# Aedes aegypti 5577034 (60S ribosomal protein L11) [Q16KL2]

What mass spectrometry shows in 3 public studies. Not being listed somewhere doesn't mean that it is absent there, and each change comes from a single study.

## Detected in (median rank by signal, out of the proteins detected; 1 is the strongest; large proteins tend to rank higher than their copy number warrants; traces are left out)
* Aag-2 cells (Aedes aegypti with Chikungunya virus)  no. 83 of 1300 (1 study)
* Aag-2 cells  no. 100 of 1400 (1 study)
* midgut  no. 180 of 2900 (1 study)
* embryo (Aedes aegypti with Wolbachia pipientis)  no. 310 of 1000 (1 study)
* testis (Aedes aegypti with Wolbachia pipientis)  no. 890 of 2400 (1 study)